**Proteome of undifferentiated human Ff-I01 induced pluripotent stem cells (rows 1–263 of 8442)**

Ff-I01 is a human induced pluripotent stem cell line. Here the cells were harvested undifferentiated, at the starting point of a two-dimensional protocol that takes them through definitive endoderm and hepatic endoderm to hepatocyte-like cells. Whole-cell lysates were digested and measured with isobaric tandem mass tags.

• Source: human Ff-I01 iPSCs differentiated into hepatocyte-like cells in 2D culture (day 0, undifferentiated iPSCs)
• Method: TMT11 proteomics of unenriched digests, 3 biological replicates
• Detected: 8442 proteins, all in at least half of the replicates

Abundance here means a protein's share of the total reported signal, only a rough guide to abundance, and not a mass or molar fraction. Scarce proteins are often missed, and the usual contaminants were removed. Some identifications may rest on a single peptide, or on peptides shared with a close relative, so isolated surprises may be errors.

| rank | gene name | name | amount (ppm) |
| --- | --- | --- | --- |
| 1 | HSP90AB1 | Heat shock protein HSP 90-beta | 12000 |
| 2 | HSPA8 | Heat shock cognate 71 kDa protein | 7600 |
| 3 | ACTG1 | Actin, cytoplasmic 2 | 6800 |
| 4 | TUBA1C | Tubulin alpha-1C chain | 6400 |
| 5 | ENO1 | Alpha-enolase | 6200 |
| 6 | EEF1A1 | Elongation factor 1-alpha 1 | 6100 |
| 7 | GAPDH | Glyceraldehyde-3-phosphate dehydrogenase | 6000 |
| 8 | LDHB | L-lactate dehydrogenase B chain | 5700 |
| 9 | MYH9 | Myosin-9 | 5500 |
| 10 | EEF2 | Elongation factor 2 | 5300 |
| 11 | H2BC12L | Histone H2B type F-S | 5200 |
| 12 | TUBB4B | Tubulin beta-4B chain | 5100 |
| 13 | NASP | Nuclear autoantigenic sperm protein | 4200 |
| 14 | MYH10 | Myosin-10 | 4100 |
| 15 | FASN | Fatty acid synthase | 4000 |
| 16 | HSP90B1 | Endoplasmin | 3800 |
| 17 | DYNC1H1 | Cytoplasmic dynein 1 heavy chain 1 | 3700 |
| 18 | FLNA | Filamin-A | 3600 |
| 19 | HSP90AA1 | Heat shock protein HSP 90-alpha | 3500 |
| 20 | SPTAN1 | Spectrin alpha chain, non-erythrocytic 1 | 3400 |
| 21 | HSPD1 | 60 kDa heat shock protein, mitochondrial | 3200 |
| 22 | TKT | Transketolase | 3200 |
| 23 | PFN1 | Profilin-1 | 3200 |
| 24 | NCL | Nucleolin | 3200 |
| 25 | EIF4A1 | Eukaryotic initiation factor 4A-I | 3100 |
| 26 | XRCC5 | X-ray repair cross-complementing protein 5 | 3100 |
| 27 | VCL | Vinculin | 3000 |
| 28 | YWHAE | 14-3-3 protein epsilon | 3000 |
| 29 | UCHL1 | Ubiquitin carboxyl-terminal hydrolase isozyme L1 | 3000 |
| 30 | PPIA | Peptidyl-prolyl cis-trans isomerase A | 3000 |
| 31 | HNRNPU | Heterogeneous nuclear ribonucleoprotein U | 3000 |
| 32 | DPYSL3 | Dihydropyrimidinase-related protein 3 | 2900 |
| 33 | PKM | Pyruvate kinase PKM | 2900 |
| 34 | SPTBN1 | Spectrin beta chain, non-erythrocytic 1 | 2900 |
| 35 | AHCY | Adenosylhomocysteinase | 2900 |
| 36 | VCP | Transitional endoplasmic reticulum ATPase | 2700 |
| 37 | PHGDH | D-3-phosphoglycerate dehydrogenase | 2700 |
| 38 | HSPA4 | Heat shock 70 kDa protein 4 | 2700 |
| 39 | PRKDC | DNA-dependent protein kinase catalytic subunit | 2600 |
| 40 | PRDX1 | Peroxiredoxin-1 | 2500 |
| 41 | LRPPRC | Leucine-rich PPR motif-containing protein, mitochondrial | 2500 |
| 42 | CLTC | Clathrin heavy chain 1 | 2500 |
| 43 | H2AC14 | Histone H2A type 1-J | 2400 |
| 44 | CCT8 | T-complex protein 1 subunit theta | 2400 |
| 45 | PSAT1 | Phosphoserine aminotransferase | 2300 |
| 46 | NME1-NME2 | Nucleoside diphosphate kinase | 2300 |
| 47 | HNRNPC | Heterogeneous nuclear ribonucleoproteins C1/C2 | 2300 |
| 48 | HSPA9 | Stress-70 protein, mitochondrial | 2300 |
| 49 | H4C1 | Histone H4 | 2300 |
| 50 | GDI2 | Rab GDP dissociation inhibitor beta | 2300 |
| 51 | RPL7 | Large ribosomal subunit protein uL30 | 2300 |
| 52 | STIP1 | Stress-induced-phosphoprotein 1 | 2300 |
| 53 | EIF5A | Eukaryotic translation initiation factor 5A-1 | 2300 |
| 54 | CCT5 | T-complex protein 1 subunit epsilon | 2200 |
| 55 | HNRNPK | Heterogeneous nuclear ribonucleoprotein K | 2200 |
| 56 | ALDOA | Fructose-bisphosphate aldolase A | 2200 |
| 57 | RPL4 | Large ribosomal subunit protein uL4 | 2100 |
| 58 | MTHFD1 | C-1-tetrahydrofolate synthase, cytoplasmic | 2100 |
| 59 | PAICS | Bifunctional phosphoribosylaminoimidazole carboxylase/phosphoribosylaminoimidazole succinocarboxamide synthetase | 2100 |
| 60 | ATP5F1A | ATP synthase F(1) complex subunit alpha, mitochondrial | 2100 |
| 61 | UGP2 | UTP--glucose-1-phosphate uridylyltransferase | 2100 |
| 62 | RCC2 | Protein RCC2 | 2100 |
| 63 | L1TD1 | LINE-1 type transposase domain-containing protein 1 | 2000 |
| 64 | PARP1 | Poly [ADP-ribose] polymerase 1 | 2000 |
| 65 | EPRS1 | Bifunctional glutamate/proline--tRNA ligase | 2000 |
| 66 | HNRNPM | Heterogeneous nuclear ribonucleoprotein M | 2000 |
| 67 | RAN | GTP-binding nuclear protein Ran | 2000 |
| 68 | PGK1 | Phosphoglycerate kinase 1 | 1900 |
| 69 | XRCC6 | X-ray repair cross-complementing protein 6 | 1900 |
| 70 | RPLP0 | Large ribosomal subunit protein uL10 | 1900 |
| 71 | MSN | Moesin | 1900 |
| 72 | RPS12 | Small ribosomal subunit protein eS12 | 1900 |
| 73 | HNRNPD | Heterogeneous nuclear ribonucleoprotein D0 | 1900 |
| 74 | DDX5 | Probable ATP-dependent RNA helicase DDX5 | 1800 |
| 75 | GPI | Glucose-6-phosphate isomerase | 1800 |
| 76 | RPS3 | Small ribosomal subunit protein uS3 | 1800 |
| 77 | HNRNPA2B1 | Heterogeneous nuclear ribonucleoproteins A2/B1 | 1800 |
| 78 | EEF1G | Elongation factor 1-gamma | 1700 |
| 79 | TPR | Nucleoprotein TPR | 1700 |
| 80 | ILF3 | Interleukin enhancer-binding factor 3 | 1700 |
| 81 | TALDO1 | Transaldolase | 1700 |
| 82 | RACK1 | Small ribosomal subunit protein RACK1 | 1700 |
| 83 | FLNB | Filamin-B | 1700 |
| 84 | ATIC | Bifunctional purine biosynthesis protein ATIC | 1700 |
| 85 | TPI1 | Triosephosphate isomerase | 1700 |
| 86 | PDIA3 | Protein disulfide-isomerase A3 | 1600 |
| 87 | ACTN4 | Alpha-actinin-4 | 1600 |
| 88 | HSPA5 | Endoplasmic reticulum chaperone BiP | 1600 |
| 89 | RPS3A | Small ribosomal subunit protein eS1 | 1600 |
| 90 | CSE1L | Exportin-2 | 1600 |
| 91 | IDH1 | Isocitrate dehydrogenase [NADP] cytoplasmic | 1600 |
| 92 | RPS2 | Small ribosomal subunit protein uS5 | 1600 |
| 93 | HNRNPL | Heterogeneous nuclear ribonucleoprotein L | 1600 |
| 94 | NPM1 | Nucleophosmin | 1600 |
| 95 | RPL6 | Large ribosomal subunit protein eL6 | 1600 |
| 96 | IPO5 | Importin-5 | 1600 |
| 97 | NONO | Non-POU domain-containing octamer-binding protein | 1500 |
| 98 | ATP5F1B | ATP synthase F(1) complex subunit beta, mitochondrial | 1500 |
| 99 | DPYSL2 | Dihydropyrimidinase-related protein 2 | 1500 |
| 100 | DHX9 | ATP-dependent RNA helicase A | 1500 |
| 101 | GSTP1 | Glutathione S-transferase P | 1500 |
| 102 | SNRNP200 | U5 small nuclear ribonucleoprotein 200 kDa helicase | 1500 |
| 103 | XPO1 | Exportin-1 | 1500 |
| 104 | HNRNPA1 | Heterogeneous nuclear ribonucleoprotein A1 | 1500 |
| 105 | KPNB1 | Importin subunit beta-1 | 1500 |
| 106 | ACLY | ATP-citrate synthase | 1500 |
| 107 | CCT6A | T-complex protein 1 subunit zeta | 1500 |
| 108 | RPS4X | Small ribosomal subunit protein eS4, X isoform | 1500 |
| 109 | PGD | 6-phosphogluconate dehydrogenase, decarboxylating | 1400 |
| 110 | GTF2I | General transcription factor II-I | 1400 |
| 111 | PPP2R1A | Serine/threonine-protein phosphatase 2A 65 kDa regulatory subunit A alpha isoform | 1400 |
| 112 | UBA1 | Ubiquitin-like modifier-activating enzyme 1 | 1400 |
| 113 | SERPINH1 | Serpin H1 | 1400 |
| 114 | LMNB1 | Lamin-B1 | 1400 |
| 115 | HSPH1 | Heat shock protein 105 kDa | 1400 |
| 116 | PCNA | Proliferating cell nuclear antigen | 1400 |
| 117 | RANBP2 | E3 SUMO-protein ligase RanBP2 | 1300 |
| 118 | YARS1 | Tyrosine--tRNA ligase, cytoplasmic | 1300 |
| 119 | DDX39B | Spliceosome RNA helicase DDX39B | 1300 |
| 120 | RPSA | 40S ribosomal protein SA | 1300 |
| 121 | MCM4 | DNA replication licensing factor MCM4 | 1300 |
| 122 | MCM6 | DNA replication licensing factor MCM6 | 1300 |
| 123 | CCT2 | T-complex protein 1 subunit beta | 1300 |
| 124 | YWHAZ | 14-3-3 protein zeta/delta | 1300 |
| 125 | SUPT16H | FACT complex subunit SPT16 | 1300 |
| 126 | DDB1 | DNA damage-binding protein 1 | 1300 |
| 127 | MACF1 | Microtubule actin crosslinking factor 1 | 1300 |
| 128 | MCM3 | DNA replication licensing factor MCM3 | 1300 |
| 129 | EIF4A3 | Eukaryotic initiation factor 4A-III | 1300 |
| 130 | AARS1 | Alanine--tRNA ligase, cytoplasmic | 1300 |
| 131 | TCP1 | T-complex protein 1 subunit alpha | 1300 |
| 132 | GART | Trifunctional purine biosynthetic protein adenosine-3 | 1300 |
| 133 | EIF3A | Eukaryotic translation initiation factor 3 subunit A | 1300 |
| 134 | PRPF8 | Pre-mRNA-processing-splicing factor 8 | 1300 |
| 135 | CCT3 | T-complex protein 1 subunit gamma | 1300 |
| 136 | CFL1 | Cofilin-1 | 1300 |
| 137 | PDIA4 | Protein disulfide-isomerase A4 | 1300 |
| 138 | PA2G4 | Proliferation-associated protein 2G4 | 1300 |
| 139 | PLEC | Plectin | 1300 |
| 140 | TLN1 | Talin-1 | 1300 |
| 141 | MSH2 | DNA mismatch repair protein Msh2 | 1300 |
| 142 | IGF2BP1 | Insulin-like growth factor 2 mRNA-binding protein 1 | 1300 |
| 143 | MCM7 | DNA replication licensing factor MCM7 | 1200 |
| 144 | MDH1 | Malate dehydrogenase, cytoplasmic | 1200 |
| 145 | RPL13A | Large ribosomal subunit protein uL13 | 1200 |
| 146 | RUVBL2 | RuvB-like 2 | 1200 |
| 147 | SFPQ | Splicing factor, proline- and glutamine-rich | 1200 |
| 148 | RPL7A | Large ribosomal subunit protein eL8 | 1200 |
| 149 | TARS1 | Threonine--tRNA ligase 1, cytoplasmic | 1200 |
| 150 | CAND1 | Cullin-associated NEDD8-dissociated protein 1 | 1200 |
| 151 | SSB | Lupus La protein | 1200 |
| 152 | HMGCS1 | Hydroxymethylglutaryl-CoA synthase, cytoplasmic | 1200 |
| 153 | RPL23A | Large ribosomal subunit protein uL23 | 1200 |
| 154 | TRIM28 | Transcription intermediary factor 1-beta | 1200 |
| 155 | ALDH7A1 | Alpha-aminoadipic semialdehyde dehydrogenase | 1200 |
| 156 | TPM3 | Tropomyosin alpha-3 chain | 1200 |
| 157 | PRDX2 | Peroxiredoxin-2 | 1200 |
| 158 | ACTN1 | Alpha-actinin-1 | 1200 |
| 159 | PARK7 | Parkinson disease protein 7 | 1200 |
| 160 | PGAM1 | Phosphoglycerate mutase 1 | 1200 |
| 161 | DDX17 | Probable ATP-dependent RNA helicase DDX17 | 1100 |
| 162 | NUMA1 | Nuclear mitotic apparatus protein 1 | 1100 |
| 163 | GMPS | GMP synthase [glutamine-hydrolyzing] | 1100 |
| 164 | CBX3 | Chromobox protein homolog 3 | 1100 |
| 165 | CCT7 | T-complex protein 1 subunit eta | 1100 |
| 166 | CCT4 | T-complex protein 1 subunit delta | 1100 |
| 167 | RPL5 | Large ribosomal subunit protein uL18 | 1100 |
| 168 | DARS1 | Aspartate--tRNA ligase, cytoplasmic | 1100 |
| 169 | SYNCRIP | Heterogeneous nuclear ribonucleoprotein Q | 1100 |
| 170 | NUDC | Nuclear migration protein nudC | 1100 |
| 171 | PSMD2 | 26S proteasome non-ATPase regulatory subunit 2 | 1100 |
| 172 | GCN1 | Stalled ribosome sensor GCN1 | 1100 |
| 173 | MDH2 | Malate dehydrogenase, mitochondrial | 1100 |
| 174 | RPS9 | Small ribosomal subunit protein uS4 | 1100 |
| 175 | H3C1 | Histone H3.1 | 1100 |
| 176 | RPL3 | Large ribosomal subunit protein uL3 | 1100 |
| 177 | KPNA2 | Importin subunit alpha-1 | 1100 |
| 178 | LARS1 | Leucine--tRNA ligase, cytoplasmic | 1100 |
| 179 | PRMT1 | Protein arginine N-methyltransferase 1 | 1100 |
| 180 | CBX5 | Chromobox protein homolog 5 | 1100 |
| 181 | RPL32 | 60S ribosomal protein L32 | 1100 |
| 182 | TUFM | Elongation factor Tu, mitochondrial | 1100 |
| 183 | NPEPPS | Puromycin-sensitive aminopeptidase | 1100 |
| 184 | RPLP2 | Large ribosomal subunit protein P2 | 1100 |
| 185 | CAD | CAD protein | 1100 |
| 186 | RPS11 | Small ribosomal subunit protein uS17 | 1000 |
| 187 | PSMC3 | 26S proteasome regulatory subunit 6A | 1000 |
| 188 | NES | Nestin | 1000 |
| 189 | SMC3 | Structural maintenance of chromosomes protein 3 | 1000 |
| 190 | PSIP1 | PC4 and SFRS1-interacting protein | 1000 |
| 191 | MCM2 | DNA replication licensing factor MCM2 | 1000 |
| 192 | HSPE1 | 10 kDa heat shock protein, mitochondrial | 1000 |
| 193 | IARS1 | Isoleucine--tRNA ligase, cytoplasmic | 1000 |
| 194 | LIN28A | Protein lin-28 homolog A | 1000 |
| 195 | MSH6 | DNA mismatch repair protein Msh6 | 990 |
| 196 | RPS6 | Small ribosomal subunit protein eS6 | 990 |
| 197 | VIM | Vimentin | 980 |
| 198 | RTCB | RNA-splicing ligase RtcB homolog | 980 |
| 199 | PPIB | Peptidyl-prolyl cis-trans isomerase B | 980 |
| 200 | PTGES3 | Prostaglandin E synthase 3 | 980 |
| 201 | KRT8 | Keratin, type II cytoskeletal 8 | 960 |
| 202 | ST13 | Hsc70-interacting protein | 960 |
| 203 | HNRNPA0 | Heterogeneous nuclear ribonucleoprotein A0 | 960 |
| 204 | LTA4H | Leukotriene A-4 hydrolase | 960 |
| 205 | CSDE1 | Cold shock domain-containing protein E1 | 950 |
| 206 | P4HB | Protein disulfide-isomerase | 950 |
| 207 | EIF3B | Eukaryotic translation initiation factor 3 subunit B | 940 |
| 208 | SF3B3 | Splicing factor 3B subunit 3 | 940 |
| 209 | PRDX6 | Peroxiredoxin-6 | 930 |
| 210 | RPS19 | Small ribosomal subunit protein eS19 | 920 |
| 211 | SHMT2 | Serine hydroxymethyltransferase, mitochondrial | 900 |
| 212 | AP2B1 | AP-2 complex subunit beta | 900 |
| 213 | STRAP | Serine-threonine kinase receptor-associated protein | 900 |
| 214 | HNRNPA3 | Heterogeneous nuclear ribonucleoprotein A3 | 900 |
| 215 | CNN2 | Calponin | 890 |
| 216 | SRSF1 | Serine/arginine-rich splicing factor 1 | 880 |
| 217 | GANAB | Neutral alpha-glucosidase AB | 880 |
| 218 | HDLBP | Vigilin | 870 |
| 219 | FKBP4 | Peptidyl-prolyl cis-trans isomerase FKBP4 | 870 |
| 220 | SMC1A | Structural maintenance of chromosomes protein 1A | 870 |
| 221 | IGF2BP3 | Insulin-like growth factor 2 mRNA-binding protein 3 | 870 |
| 222 | SF3B2 | Splicing factor 3B subunit 2 | 870 |
| 223 | MATR3 | Matrin-3 | 870 |
| 224 | PABPC1 | Polyadenylate-binding protein 1 | 860 |
| 225 | DHX15 | ATP-dependent RNA helicase DHX15 | 860 |
| 226 | PDCD6IP | Programmed cell death 6-interacting protein | 860 |
| 227 | GLO1 | Lactoylglutathione lyase | 860 |
| 228 | ARF1 | ADP-ribosylation factor 1 | 860 |
| 229 | CBS | Cystathionine beta-synthase | 860 |
| 230 | ACACA | Acetyl-CoA carboxylase 1 | 860 |
| 231 | WDR1 | WD repeat-containing protein 1 | 850 |
| 232 | CAP1 | Adenylyl cyclase-associated protein 1 | 850 |
| 233 | PSMD1 | 26S proteasome non-ATPase regulatory subunit 1 | 840 |
| 234 | HSPA1A | Heat shock 70 kDa protein 1A | 840 |
| 235 | MAPRE1 | Microtubule-associated protein RP/EB family member 1 | 840 |
| 236 | RPL9 | Large ribosomal subunit protein uL6 | 830 |
| 237 | HYOU1 | Hypoxia up-regulated protein 1 | 830 |
| 238 | SND1 | Staphylococcal nuclease domain-containing protein 1 | 830 |
| 239 | RUVBL1 | RuvB-like 1 | 820 |
| 240 | NAP1L1 | Nucleosome assembly protein 1-like 1 | 820 |
| 241 | MCM5 | DNA replication licensing factor MCM5 | 810 |
| 242 | RPL18A | 60S ribosomal protein L18a | 810 |
| 243 | TRAP1 | Heat shock protein 75 kDa, mitochondrial | 810 |
| 244 | EFTUD2 | 116 kDa U5 small nuclear ribonucleoprotein component | 810 |
| 245 | ATP1A1 | Sodium/potassium-transporting ATPase subunit alpha-1 | 810 |
| 246 | FUBP1 | Far upstream element-binding protein 1 | 800 |
| 247 | DDX46 | Probable ATP-dependent RNA helicase DDX46 | 800 |
| 248 | KARS1 | Lysine--tRNA ligase | 800 |
| 249 | KHSRP | Far upstream element-binding protein 2 | 800 |
| 250 | CNDP2 | Cytosolic non-specific dipeptidase | 800 |
| 251 | HDGF | Hepatoma-derived growth factor | 800 |
| 252 | RARS1 | Arginine--tRNA ligase, cytoplasmic | 790 |
| 253 | NUP93 | Nuclear pore complex protein Nup93 | 790 |
| 254 | GARS1 | Glycine--tRNA ligase | 790 |
| 255 | SMARCC1 | SWI/SNF complex subunit SMARCC1 | 790 |
| 256 | RPS18 | Small ribosomal subunit protein uS13 | 790 |
| 257 | ASNS | Asparagine synthetase [glutamine-hydrolyzing] | 790 |
| 258 | RPL10 | Large ribosomal subunit protein uL16 | 790 |
| 259 | CLIC1 | Chloride intracellular channel protein 1 | 780 |
| 260 | RPS13 | Small ribosomal subunit protein uS15 | 780 |
| 261 | RPL10A | Large ribosomal subunit protein uL1 | 780 |
| 262 | PSMA3 | Proteasome subunit alpha type-3 | 780 |
| 263 | TPT1 | Translationally-controlled tumor protein | 780 |

The most abundant proteins are chaperones (HSP90AB1, HSPA8), cytoskeletal proteins, translation factors and glycolytic enzymes, as expected for rapidly dividing cells. The serine synthesis enzymes PHGDH and PSAT1 and the neural-associated UCHL1 and DPYSL3 rank high, which fits the known profile of pluripotent stem cells.